Proteome of urinary extracellular vesicles from healthy women (1 to 285 of 1710)

Extracellular vesicles were isolated from urine that healthy adult women gave repeatedly over six months. The urine was first cleared of cells by centrifugation and concentrated by ultrafiltration. Vesicles were then captured with the Vn96 peptide, which binds heat-shock proteins on the vesicle surface. Urinary vesicles are released by cells lining the kidney tubules and urinary tract, and are studied as a non-invasive source of disease biomarkers.

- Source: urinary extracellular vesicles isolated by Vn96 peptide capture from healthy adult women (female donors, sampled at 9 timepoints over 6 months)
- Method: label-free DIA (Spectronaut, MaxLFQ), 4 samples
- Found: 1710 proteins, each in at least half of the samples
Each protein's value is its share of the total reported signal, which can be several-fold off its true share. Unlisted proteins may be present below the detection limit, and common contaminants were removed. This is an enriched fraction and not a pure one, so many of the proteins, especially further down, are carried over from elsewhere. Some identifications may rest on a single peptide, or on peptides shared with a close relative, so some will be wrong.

1. VASN (Vasorin) | 1.8%, annotated in: membrane and secreted
2. SERPINA5 (Plasma serine protease inhibitor) | 1.4%, annotated in: secreted and extracellular space
3. IGKC (Immunoglobulin kappa constant) | 1.3%, annotated in: secreted and cell membrane
4. SDC1 (Syndecan-1) | 1.2%, annotated in: membrane and secreted
5. SDCBP (Syntenin-1) | 1.2%, annotated in: cell junction and focal adhesion
6. SERPINA1 (Alpha-1-antitrypsin) | 0.99%, annotated in: secreted and endoplasmic reticulum
7. EGF (Pro-epidermal growth factor) | 0.97%, annotated in: membrane
8. UMOD (Uromodulin) | 0.91%, annotated in: apical cell membrane and basolateral cell membrane
9. GSTA1 (Glutathione S-transferase A1) | 0.85%, annotated in: cytoplasm
10. H2AC4 (Histone H2A type 1-B/E) | 0.85%, annotated in: nucleus and chromosome
11. APOD (Apolipoprotein D) | 0.79%, annotated in: secreted
12. SDC4 (Syndecan-4) | 0.79%, annotated in: membrane and secreted
13. IGHG2 (Immunoglobulin heavy constant gamma 2) | 0.78%, annotated in: secreted and cell membrane
14. VMO1 (Vitelline membrane outer layer protein 1 homolog) | 0.78%, annotated in: secreted
15. MASP2 (Mannan-binding lectin serine protease 2) | 0.75%, annotated in: secreted
16. MMRN2 (Multimerin-2) | 0.72%, annotated in: secreted and extracellular space
17. CLU (Clusterin) | 0.65%, annotated in: secreted and cytoplasm
18. UBB (Polyubiquitin-B) | 0.64%, annotated in: cytoplasm and nucleus
19. IGHG3 (Immunoglobulin heavy constant gamma 3) | 0.64%, annotated in: secreted and cell membrane
20. GSTA2 (Glutathione S-transferase A2) | 0.63%, annotated in: cytoplasm
21. PROZ (Vitamin K-dependent protein Z) | 0.61%, annotated in: secreted
22. PGLS (6-phosphogluconolactonase) | 0.57%, annotated in: cytoplasm
23. SERPINA3 (Alpha-1-antichymotrypsin) | 0.57%, annotated in: secreted
24. MYO5A (Unconventional myosin-Va) | 0.52%
25. SYPL1 (Synaptophysin-like protein 1) | 0.51%, annotated in: cytoplasmic vesicle membrane and melanosome
26. SERPING1 (Plasma protease C1 inhibitor) | 0.48%, annotated in: secreted
27. APOA1 (Apolipoprotein A-I) | 0.47%, annotated in: secreted
28. IST1 (IST1 homolog) | 0.46%, annotated in: cytoplasmic vesicle and cytoplasm
29. MAL2 (Protein MAL2) | 0.46%, annotated in: cell membrane and apical cell membrane
30. ISLR (Immunoglobulin superfamily containing leucine-rich repeat protein) | 0.45%, annotated in: secreted
31. CPN2 (Carboxypeptidase N subunit 2) | 0.45%, annotated in: secreted
32. MAN1A1 (Mannosyl-oligosaccharide 1,2-alpha-mannosidase IA) | 0.43%, annotated in: Golgi
33. LRG1 (Leucine-rich alpha-2-glycoprotein) | 0.43%, annotated in: secreted
34. PSAP (Prosaposin) | 0.41%, annotated in: lysosome and secreted
35. LDHB (L-lactate dehydrogenase B chain) | 0.4%, annotated in: cytoplasm and mitochondrion
36. BGN (Biglycan) | 0.39%, annotated in: secreted and extracellular space
37. DPEP1 (Dipeptidase 1) | 0.39%, annotated in: apical cell membrane and cell projection
38. APOA4 (Apolipoprotein A-IV) | 0.38%, annotated in: secreted
39. ACTB (Actin, cytoplasmic 1) | 0.37%, annotated in: cytoplasm and cytoskeleton
40. LMAN2 (Vesicular integral-membrane protein VIP36) | 0.36%, annotated in: endoplasmic reticulum and Golgi
41. IGHA1 (Immunoglobulin heavy constant alpha 1) | 0.36%, annotated in: secreted and cell membrane
42. P0DOX7 (Immunoglobulin kappa light chain) | 0.35%, annotated in: secreted and cell membrane
43. DPP7 (Dipeptidyl peptidase 2) | 0.35%, annotated in: lysosome and cytoplasmic vesicle
44. VTN (Vitronectin) | 0.34%, annotated in: secreted and extracellular space
45. IGKV3D-11 (Immunoglobulin kappa variable 3D-11) | 0.34%, annotated in: secreted and cell membrane
46. GPRC5C (G-protein coupled receptor family C group 5 member C) | 0.33%, annotated in: cell membrane and cytoplasmic vesicle membrane
47. APOE (Apolipoprotein E) | 0.33%, annotated in: secreted and extracellular space
48. CYSTM1 (Cysteine-rich and transmembrane domain-containing protein 1) | 0.31%, annotated in: membrane
49. TPP1 (Tripeptidyl-peptidase 1) | 0.31%, annotated in: lysosome and melanosome
50. SERPINA6 (Corticosteroid-binding globulin) | 0.3%, annotated in: secreted
51. COL15A1 (Collagen alpha-1(XV) chain) | 0.3%, annotated in: secreted and extracellular space
52. AQP2 (Aquaporin-2) | 0.29%, annotated in: apical cell membrane and basolateral cell membrane
53. HBD (Hemoglobin subunit delta) | 0.29%
54. DDAH2 (Putative hydrolase DDAH2) | 0.28%, annotated in: cytoplasm and mitochondrion
55. NAPSA (Napsin-A) | 0.28%, annotated in: secreted
56. P0DOX2 (Immunoglobulin alpha-2 heavy chain) | 0.28%, annotated in: secreted and cell membrane
57. IGKV3-20 (Immunoglobulin kappa variable 3-20) | 0.27%, annotated in: secreted and cell membrane
58. GPRC5B (G-protein coupled receptor family C group 5 member B) | 0.27%, annotated in: cell membrane and cytoplasmic vesicle membrane
59. HSPA6 (Heat shock 70 kDa protein 6) | 0.27%
60. GAPDH (Glyceraldehyde-3-phosphate dehydrogenase) | 0.26%, annotated in: cytoplasm and cytosol
61. CHMP2A (Charged multivesicular body protein 2a) | 0.25%, annotated in: late endosome membrane and nucleus
62. GPC3 (Glypican-3) | 0.25%, annotated in: cell membrane
63. LDHA (L-lactate dehydrogenase A chain) | 0.25%, annotated in: cytoplasm
64. CHMP5 (Charged multivesicular body protein 5) | 0.25%, annotated in: cytoplasm and cytosol
65. GNB2 (Guanine nucleotide-binding protein G(I)/G(S)/G(T) subunit beta-2) | 0.24%, annotated in: cytoplasm and perinuclear region
66. FREM1 (FRAS1-related extracellular matrix protein 1) | 0.24%, annotated in: secreted and extracellular space
67. RAC1 (Ras-related C3 botulinum toxin substrate 1) | 0.24%, annotated in: cell membrane and melanosome
68. GPC1 (Glypican-1) | 0.24%, annotated in: cell membrane and endosome
69. H3C1 (Histone H3.1) | 0.23%, annotated in: nucleus and chromosome
70. CROCC (Rootletin) | 0.23%, annotated in: cytoplasm and cytoskeleton
71. KNG1 (Kininogen-1) | 0.22%, annotated in: secreted and extracellular space
72. IGHG1 (Immunoglobulin heavy constant gamma 1) | 0.22%, annotated in: secreted and cell membrane
73. S100A8 (Protein S100-A8) | 0.22%, annotated in: secreted and cytoplasm
74. C16orf89 (UPF0764 protein C16orf89) | 0.22%, annotated in: secreted
75. B4GAT1 (Beta-1,4-glucuronyltransferase 1) | 0.21%, annotated in: Golgi
76. IGFALS (Insulin-like growth factor-binding protein complex acid labile subunit) | 0.21%, annotated in: secreted and extracellular space
77. ABHD14B (Putative protein-lysine deacylase ABHD14B) | 0.21%, annotated in: cytoplasm and nucleus
78. CDC42 (Cell division control protein 42 homolog) | 0.21%, annotated in: cell membrane and cytoplasm
79. IL18BP (Interleukin-18-binding protein) | 0.21%, annotated in: secreted
80. POTEI (POTE ankyrin domain family member I) | 0.21%, detected in 3 of 4
81. ALB (Albumin) | 0.2%, annotated in: secreted
82. IGHV1-69D (Immunoglobulin heavy variable 1-69D) | 0.2%, annotated in: secreted and cell membrane
83. SECTM1 (Secreted and transmembrane protein 1) | 0.19%, annotated in: cell membrane and secreted
84. PROM2 (Prominin-2) | 0.19%, annotated in: apical cell membrane and basolateral cell membrane
85. AHSG (Alpha-2-HS-glycoprotein) | 0.19%, annotated in: secreted
86. CBR3 (Carbonyl reductase [NADPH] 3) | 0.19%, annotated in: cytoplasm
87. MUC1 (Mucin-1) | 0.19%, annotated in: apical cell membrane and secreted
88. S100A9 (Protein S100-A9) | 0.18%, annotated in: secreted and cytoplasm
89. GSTM2 (Glutathione S-transferase Mu 2) | 0.18%, annotated in: cytoplasm
90. ACY1 (Aminoacylase-1) | 0.18%, annotated in: cytoplasm
91. ZG16B (Pancreatic adenocarcinoma up-regulated factor) | 0.18%, annotated in: secreted and cytoplasm
92. SDC2 (Syndecan-2) | 0.18%, annotated in: membrane
93. PRG2 (Bone marrow proteoglycan) | 0.18%, annotated in: secreted and cytoplasmic vesicle
94. IGKV3-15 (Immunoglobulin kappa variable 3-15) | 0.18%, annotated in: secreted and cell membrane
95. OAF (Out at first protein homolog) | 0.17%
96. AGT (Angiotensinogen) | 0.17%, annotated in: secreted
97. HBG1 (Hemoglobin subunit gamma-1) | 0.17%
98. H2BC5 (Histone H2B type 1-D) | 0.17%, annotated in: nucleus and chromosome
99. C1RL (Complement C1r subcomponent-like protein) | 0.17%, annotated in: secreted
100. NUTF2 (Nuclear transport factor 2) | 0.17%, annotated in: cytoplasm and cytosol
101. AMBP (Protein AMBP) | 0.17%, annotated in: secreted and endoplasmic reticulum
102. LGALS3BP (Galectin-3-binding protein) | 0.17%, annotated in: secreted and extracellular space
103. CLIC1 (Chloride intracellular channel protein 1) | 0.16%, annotated in: nucleus and cytoplasm
104. ASAH1 (Acid ceramidase) | 0.16%, annotated in: lysosome and secreted
105. NAGLU (Alpha-N-acetylglucosaminidase) | 0.16%, annotated in: lysosome
106. PRSS8 (Prostasin) | 0.16%, annotated in: cell membrane and secreted
107. MIF (Macrophage migration inhibitory factor) | 0.16%, annotated in: secreted and cytoplasm
108. GNB1 (Guanine nucleotide-binding protein G(I)/G(S)/G(T) subunit beta-1) | 0.16%
109. SERPINA4 (Kallistatin) | 0.16%, annotated in: secreted
110. BROX (BRO1 domain-containing protein BROX) | 0.16%, annotated in: nucleus
111. HSPB1 (Heat shock protein beta-1) | 0.16%, annotated in: cytoplasm and nucleus
112. ACP3 (Prostatic acid phosphatase) | 0.16%, annotated in: secreted and cell membrane
113. PIEZO2 (Piezo-type mechanosensitive ion channel component 2) | 0.16%, annotated in: cell membrane
114. GGT6 (Glutathione hydrolase 6) | 0.16%, annotated in: membrane
115. ALDOB (Fructose-bisphosphate aldolase B) | 0.16%, annotated in: cytoplasm and cytosol
116. SERPINA7 (Thyroxine-binding globulin) | 0.16%, annotated in: secreted
117. CYBRD1 (Plasma membrane ascorbate-dependent reductase CYBRD1) | 0.16%, annotated in: cell membrane and apical cell membrane
118. IGHG4 (Immunoglobulin heavy constant gamma 4) | 0.15%, annotated in: secreted and cell membrane
119. ANPEP (Aminopeptidase N) | 0.15%, annotated in: cell membrane
120. CSF1 (Macrophage colony-stimulating factor 1) | 0.15%, annotated in: cell membrane and secreted
121. PLD3 (5'-3' exonuclease PLD3) | 0.15%, annotated in: endoplasmic reticulum and lysosome
122. PDCD6IP (Programmed cell death 6-interacting protein) | 0.15%, annotated in: cytoplasm and cytosol
123. LYPLA1 (Acyl-protein thioesterase 1) | 0.15%, annotated in: cytoplasm and cell membrane
124. CHMP1B (Charged multivesicular body protein 1b) | 0.15%, annotated in: cytoplasm and cytosol
125. GPD1 (Glycerol-3-phosphate dehydrogenase [NAD(+)], cytoplasmic) | 0.14%, annotated in: cytoplasm
126. SUSD2 (Sushi domain-containing protein 2) | 0.14%, annotated in: cell membrane
127. IGKV2-28 (Immunoglobulin kappa variable 2-28) | 0.14%, annotated in: secreted and cell membrane
128. CD14 (Monocyte differentiation antigen CD14) | 0.14%, annotated in: cell membrane and secreted
129. SPP1 (Osteopontin) | 0.14%, annotated in: secreted
130. PGA4 (Pepsin A-4) | 0.14%, annotated in: secreted
131. BHMT2 (S-methylmethionine--homocysteine S-methyltransferase BHMT2) | 0.14%
132. EEF1A1 (Elongation factor 1-alpha 1) | 0.14%, annotated in: cytoplasm and nucleus
133. MPST (3-mercaptopyruvate sulfurtransferase) | 0.14%, annotated in: cytoplasm and mitochondrion
134. SCPEP1 (Retinoid-inducible serine carboxypeptidase) | 0.14%, annotated in: secreted
135. CHMP2B (Charged multivesicular body protein 2b) | 0.14%, annotated in: cytoplasm and cytosol
136. CP (Ceruloplasmin) | 0.14%, annotated in: secreted
137. GSTP1 (Glutathione S-transferase P) | 0.13%, annotated in: cytoplasm and mitochondrion
138. GGT1 (Glutathione hydrolase 1 proenzyme) | 0.13%, annotated in: cell membrane
139. IGLL5 (Immunoglobulin lambda-like polypeptide 5) | 0.13%, annotated in: secreted
140. LRRN4 (Leucine-rich repeat neuronal protein 4) | 0.13%, annotated in: membrane
141. PPT2 (Lysosomal thioesterase PPT2) | 0.13%, annotated in: lysosome
142. ASS1 (Argininosuccinate synthase) | 0.13%, annotated in: cytoplasm and cytosol
143. SERPINB13 (Serpin B13) | 0.13%, annotated in: cytoplasm
144. RNASE2 (Non-secretory ribonuclease) | 0.13%, annotated in: lysosome and cytoplasmic granule
145. DDC (Aromatic-L-amino-acid decarboxylase) | 0.13%
146. H4C1 (Histone H4) | 0.13%, annotated in: nucleus and chromosome
147. GNAS (Guanine nucleotide-binding protein G(s) subunit alpha isoforms XLas) | 0.13%, annotated in: cell membrane and apical cell membrane
148. SLC36A2 (Proton-coupled amino acid transporter 2) | 0.13%, annotated in: cell membrane and endoplasmic reticulum
149. ENO2 (Gamma-enolase) | 0.12%, annotated in: cytoplasm and cell membrane
150. CTSD (Cathepsin D) | 0.12%, annotated in: lysosome and melanosome
151. ENO1 (Alpha-enolase) | 0.12%, annotated in: cytoplasm and cell membrane
152. ACP2 (Lysosomal acid phosphatase) | 0.12%, annotated in: lysosome
153. PLSCR1 (Phospholipid scramblase 1) | 0.12%, annotated in: cell membrane and nucleus
154. PLA2G15 (Lysosomal phospholipase A and acyltransferase) | 0.12%, annotated in: lysosome and secreted
155. CHMP4B (Charged multivesicular body protein 4b) | 0.12%, annotated in: cytoplasm and cytosol
156. F2 (Prothrombin) | 0.12%, annotated in: secreted and extracellular space
157. SERINC5 (Serine incorporator 5) | 0.12%, annotated in: cell membrane and cytoplasm
158. AGRN (Agrin) | 0.12%, annotated in: secreted and extracellular space
159. RAB11B (Ras-related protein Rab-11B) | 0.11%, annotated in: recycling endosome membrane and cytoplasmic vesicle
160. ACTA2 (Actin, aortic smooth muscle) | 0.11%, annotated in: cytoplasm and cytoskeleton
161. CTSB (Cathepsin B) | 0.11%, annotated in: lysosome and melanosome
162. SHMT1 (Serine hydroxymethyltransferase, cytosolic) | 0.11%, annotated in: cytoplasm
163. SLC12A1 (Solute carrier family 12 member 1) | 0.11%, annotated in: apical cell membrane
164. PGLYRP1 (Peptidoglycan recognition protein 1) | 0.11%, annotated in: secreted and cytoplasmic granule
165. IGKV3D-20 (Immunoglobulin kappa variable 3D-20) | 0.11%, annotated in: secreted and cell membrane
166. CETP (Cholesteryl ester transfer protein) | 0.11%, annotated in: secreted
167. SLITRK1 (SLIT and NTRK-like protein 1) | 0.11%, annotated in: membrane and secreted
168. CD44 (CD44 antigen) | 0.11%, annotated in: cell membrane and cell projection
169. VPS4B (Vacuolar protein sorting-associated protein 4B) | 0.11%, annotated in: late endosome membrane
170. PROM1 (Prominin-1) | 0.11%, annotated in: apical cell membrane and cell projection
171. PODXL (Podocalyxin) | 0.11%, annotated in: apical cell membrane and cell projection
172. CA2 (Carbonic anhydrase 2) | 0.11%, annotated in: cytoplasm and cell membrane
173. TMEM256 (Transmembrane protein 256) | 0.11%, annotated in: membrane
174. FBP2 (Fructose-1,6-bisphosphatase isozyme 2) | 0.11%, annotated in: cell junction and cytoplasm
175. MXRA8 (Matrix remodeling-associated protein 8) | 0.11%, annotated in: cell membrane and cell junction
176. RHOA (Transforming protein RhoA) | 0.11%, annotated in: cell membrane and cytoplasm
177. LIPA (Lysosomal acid lipase/cholesteryl ester hydrolase) | 0.11%, annotated in: lysosome
178. A2ML1 (Alpha-2-macroglobulin-like protein 1) | 0.11%, annotated in: secreted
179. BHMT (Betaine--homocysteine S-methyltransferase 1) | 0.11%, annotated in: cytoplasm and cytosol
180. LCAT (Phosphatidylcholine-sterol acyltransferase) | 0.11%, annotated in: secreted
181. TKFC (Triokinase/FMN cyclase) | 0.11%
182. GGH (Gamma-glutamyl hydrolase) | 0.11%, annotated in: secreted and extracellular space
183. IGHV3-74 (Immunoglobulin heavy variable 3-74) | 0.11%, annotated in: secreted and cell membrane
184. iRT_Kit_WR_fusion | 0.11%
185. C4B (Complement C4-B) | 0.11%, annotated in: secreted and synapse
186. TPI1 (Triosephosphate isomerase) | 0.1%, annotated in: cytoplasm
187. AXL (Tyrosine-protein kinase receptor UFO) | 0.1%, annotated in: cell membrane
188. TUBA3E (Tubulin alpha-3E chain) | 0.1%, annotated in: cytoplasm and cytoskeleton
189. TSG101 (Tumor susceptibility gene 101 protein) | 0.1%, annotated in: cytoplasm and early endosome membrane
190. IGLC2 (Immunoglobulin lambda constant 2) | 0.1%, annotated in: secreted and cell membrane
191. SERPINF1 (Pigment epithelium-derived factor) | 0.1%, annotated in: secreted and melanosome
192. AQP1 (Aquaporin-1) | 0.1%, annotated in: cell membrane
193. SERPINF2 (Alpha-2-antiplasmin) | 0.1%, annotated in: secreted
194. PGLYRP2 (N-acetylmuramoyl-L-alanine amidase) | 0.1%, annotated in: secreted and membrane
195. STOM (Stomatin) | 0.1%, annotated in: cell membrane and cytoplasm
196. CMBL (Carboxymethylenebutenolidase homolog) | 0.1%, annotated in: cytoplasm and cytosol
197. PGK1 (Phosphoglycerate kinase 1) | 0.1%, annotated in: cytoplasm and cytosol
198. ATP6AP2 (Renin receptor) | 0.098%, annotated in: endoplasmic reticulum and lysosome
199. ITIH4 (Inter-alpha-trypsin inhibitor heavy chain H4) | 0.098%, annotated in: secreted
200. SOD3 (Extracellular superoxide dismutase [Cu-Zn]) | 0.097%, annotated in: secreted and extracellular space
201. PTPN21 (Tyrosine-protein phosphatase non-receptor type 21) | 0.097%, detected in 2 of 4, annotated in: cytoplasm and cytoskeleton
202. B3GNT2 (N-acetyllactosaminide beta-1,3-N-acetylglucosaminyltransferase 2) | 0.096%, annotated in: Golgi
203. DNASE1 (Deoxyribonuclease-1) | 0.096%, annotated in: secreted and zymogen granule
204. FGA (Fibrinogen alpha chain) | 0.095%, annotated in: secreted
205. S100A6 (Protein S100-A6) | 0.095%, annotated in: nucleus and cytoplasm
206. VTA1 (Vacuolar protein sorting-associated protein VTA1 homolog) | 0.094%, annotated in: cytoplasm and endosome membrane
207. GNAI2 (Guanine nucleotide-binding protein G(i) subunit alpha-2) | 0.094%, annotated in: cytoplasm and cytoskeleton
208. GPC4 (Glypican-4) | 0.093%, annotated in: cell membrane and secreted
209. APRT (Adenine phosphoribosyltransferase) | 0.092%, annotated in: cytoplasm
210. SLC12A3 (Solute carrier family 12 member 3) | 0.091%, annotated in: cell membrane and apical cell membrane
211. SPOCK2 (Testican-2) | 0.091%, annotated in: secreted and extracellular space
212. TUBB (Tubulin beta chain) | 0.091%, annotated in: cytoplasm and cytoskeleton
213. C3 (Complement C3) | 0.091%, annotated in: secreted and cell surface
214. KATNAL2 (Katanin p60 ATPase-containing subunit A-like 2) | 0.091%, annotated in: cytoplasm and cytoskeleton
215. CFL1 (Cofilin-1) | 0.091%, annotated in: nucleus and cytoplasm
216. DNASE2 (Deoxyribonuclease-2-alpha) | 0.09%, annotated in: lysosome
217. IGHV4-61 (Immunoglobulin heavy variable 4-61) | 0.09%, annotated in: secreted and cell membrane
218. TTR (Transthyretin) | 0.09%, annotated in: secreted and cytoplasm
219. CPVL (Probable serine carboxypeptidase CPVL) | 0.09%
220. RAP2C (Ras-related protein Rap-2c) | 0.09%, annotated in: cytoplasm and recycling endosome membrane
221. RAB6A (Ras-related protein Rab-6A) | 0.089%, annotated in: Golgi and cytoplasmic vesicle
222. PLTP (Phospholipid transfer protein) | 0.089%, annotated in: secreted and nucleus
223. MDH1 (Malate dehydrogenase, cytoplasmic) | 0.089%, annotated in: cytoplasm and cytosol
224. IDH2 (Isocitrate dehydrogenase [NADP], mitochondrial) | 0.089%, annotated in: mitochondrion
225. NRAS (GTPase NRas) | 0.089%, annotated in: cell membrane and Golgi
226. GNA11 (Guanine nucleotide-binding protein subunit alpha-11) | 0.089%, annotated in: cell membrane and cytoplasm
227. RAB5C (Ras-related protein Rab-5C) | 0.089%, annotated in: cell membrane and early endosome membrane
228. LUM (Lumican) | 0.087%, annotated in: secreted and extracellular space
229. PTGDS (Prostaglandin-H2 D-isomerase) | 0.087%, annotated in: rough endoplasmic reticulum and nucleus
230. MME (Neprilysin) | 0.086%, annotated in: cell membrane
231. ATP6V1A (V-type proton ATPase catalytic subunit A) | 0.086%, annotated in: cytoplasm and cytosol
232. BTD (Biotinidase) | 0.086%, annotated in: secreted and extracellular space
233. COL6A2 (Collagen alpha-2(VI) chain) | 0.086%, annotated in: secreted and extracellular space
234. SLC3A2 (Amino acid transporter heavy chain SLC3A2) | 0.086%, annotated in: apical cell membrane and cell membrane
235. TM7SF3 (Transmembrane 7 superfamily member 3) | 0.085%, annotated in: cell membrane
236. MINPP1 (Multiple inositol polyphosphate phosphatase 1) | 0.085%, annotated in: endoplasmic reticulum and secreted
237. ANXA11 (Annexin A11) | 0.085%, annotated in: cytoplasm and melanosome
238. AZU1 (Azurocidin) | 0.085%, detected in 3 of 4, annotated in: cytoplasmic granule membrane
239. CA1 (Carbonic anhydrase 1) | 0.084%, annotated in: cytoplasm
240. ALDOA (Fructose-bisphosphate aldolase A) | 0.084%, annotated in: cytoplasm and myofibril
241. PBLD (Phenazine biosynthesis-like domain-containing protein) | 0.084%
242. SERPINC1 (Antithrombin-III) | 0.083%, annotated in: secreted and extracellular space
243. EPS8L2 (Epidermal growth factor receptor kinase substrate 8-like protein 2) | 0.082%, annotated in: cytoplasm and cell projection
244. CNDP2 (Cytosolic non-specific dipeptidase) | 0.082%, annotated in: cytoplasm
245. CBR1 (Carbonyl reductase [NADPH] 1) | 0.082%, annotated in: cytoplasm
246. RAB5B (Ras-related protein Rab-5B) | 0.082%, annotated in: cell membrane and early endosome membrane
247. A1BG (Alpha-1B-glycoprotein) | 0.082%, annotated in: secreted
248. NAPRT (Nicotinate phosphoribosyltransferase) | 0.082%, annotated in: cytoplasm and cytosol
249. GPRC5A (Retinoic acid-induced protein 3) | 0.081%, annotated in: cell membrane and cytoplasmic vesicle membrane
250. PKM (Pyruvate kinase PKM) | 0.081%, annotated in: cytoplasm and nucleus
251. GBA1 (Lysosomal acid glucosylceramidase) | 0.081%, annotated in: lysosome
252. PIGR (Polymeric immunoglobulin receptor) | 0.081%, annotated in: cell membrane and secreted
253. LRP2 (Low-density lipoprotein receptor-related protein 2) | 0.081%, annotated in: apical cell membrane and endosome lumen
254. ENPEP (Glutamyl aminopeptidase) | 0.08%, annotated in: cell membrane
255. PDCD6 (Programmed cell death protein 6) | 0.08%, annotated in: endoplasmic reticulum and cytoplasmic vesicle
256. AHCY (Adenosylhomocysteinase) | 0.08%, annotated in: cytoplasm and melanosome
257. NEU1 (Sialidase-1) | 0.08%, annotated in: lysosome and cell membrane
258. CAPN7 (Calpain-7) | 0.079%, annotated in: nucleus
259. COL6A1 (Collagen alpha-1(VI) chain) | 0.079%, annotated in: secreted and extracellular space
260. YWHAE (14-3-3 protein epsilon) | 0.079%, annotated in: nucleus and cytoplasm
261. AKR1A1 (Aldo-keto reductase family 1 member A1) | 0.078%, annotated in: cytoplasm and cytosol
262. YWHAG (14-3-3 protein gamma) | 0.078%, annotated in: cytoplasm and cytosol
263. PCDHGC3 (Protocadherin gamma-C3) | 0.077%, annotated in: cell membrane
264. CRYL1 (Lambda-crystallin homolog) | 0.077%, annotated in: cytoplasm
265. CD59 (CD59 glycoprotein) | 0.077%, annotated in: cell membrane and secreted
266. GSTM3 (Glutathione S-transferase Mu 3) | 0.076%, annotated in: cytoplasm
267. KLK1 (Kallikrein-1) | 0.076%
268. CTSH (Pro-cathepsin H) | 0.076%, annotated in: lysosome
269. C9 (Complement component C9) | 0.076%, annotated in: secreted and target cell membrane
270. NID1 (Nidogen-1) | 0.076%, annotated in: secreted and extracellular space
271. SRI (Sorcin) | 0.075%, annotated in: cytoplasm and sarcoplasmic reticulum membrane
272. GLB1 (Beta-galactosidase) | 0.075%, annotated in: lysosome and cytoplasm
273. SERPIND1 (Heparin cofactor 2) | 0.075%
274. EPHX2 (Bifunctional epoxide hydrolase 2) | 0.075%, annotated in: cytoplasm and peroxisome
275. GOT1 (Aspartate aminotransferase, cytoplasmic) | 0.075%, annotated in: cytoplasm
276. NAGA (Alpha-N-acetylgalactosaminidase) | 0.075%, annotated in: lysosome
277. GNAI3 (Guanine nucleotide-binding protein G(i) subunit alpha-3) | 0.075%, annotated in: cytoplasm and cell membrane
278. VPS4A (Vacuolar protein sorting-associated protein 4A) | 0.074%, annotated in: late endosome membrane and midbody
279. CPE (Carboxypeptidase E) | 0.074%, annotated in: cytoplasmic vesicle and secretory vesicle
280. PRDX6 (Peroxiredoxin-6) | 0.074%, annotated in: cytoplasm and lysosome
281. VPS28 (Vacuolar protein sorting-associated protein 28 homolog) | 0.074%, annotated in: cell membrane and late endosome membrane
282. CRYM (Ketimine reductase mu-crystallin) | 0.074%, annotated in: cytoplasm
283. PGAM1 (Phosphoglycerate mutase 1) | 0.074%
284. RAB10 (Ras-related protein Rab-10) | 0.073%, annotated in: cytoplasmic vesicle membrane and Golgi
285. CHMP4C (Charged multivesicular body protein 4c) | 0.073%, annotated in: cytoplasm and cytosol

The vesicle scaffold syntenin-1 ranks near the top together with the syndecans that bind it. Kidney tubule products such as uromodulin, pro-EGF and dipeptidase 1 are also prominent. Plasma proteins (serpins, immunoglobulins, apolipoproteins) co-purify.